# Rhodotorula toruloides RHTO_00769 HAD-superfamily hydrolase, subfamily IIB [M7WX98]

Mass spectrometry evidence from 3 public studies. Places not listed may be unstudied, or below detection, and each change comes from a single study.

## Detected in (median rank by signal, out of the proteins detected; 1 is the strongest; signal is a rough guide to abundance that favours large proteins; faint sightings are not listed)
* cultured cells [rank 280 of 2800 (3 studies, 170 to 690)]

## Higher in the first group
* 120 h stationary phase vs 48 h exponential phase — Rhodotorula toruloides cells grown on xylose in batch bioreactors — 2.9-fold (n=3)
* 168 h late stationary phase vs 48 h exponential phase — Rhodotorula toruloides cells grown on xylose in batch bioreactors — 2.6-fold (n=3)
* adapted strain with 20 mmol/L H2O2 (171 h) vs parental strain without H2O2 (168 h), both in late stationary phase — Rhodotorula toruloides cells grown on xylose in batch bioreactors — 2.3-fold (n=3)